# Svs2 Seminal vesicle secretory protein 2, Rattus norvegicus

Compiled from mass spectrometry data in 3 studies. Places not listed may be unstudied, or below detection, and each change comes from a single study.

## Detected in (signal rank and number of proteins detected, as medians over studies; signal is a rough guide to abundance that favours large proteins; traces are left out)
urine  no. 140 of 1900 (1 study)
prostate  no. 1700 of 3900 (1 study)
cerebral cortex  no. 2400 of 3900 (1 study)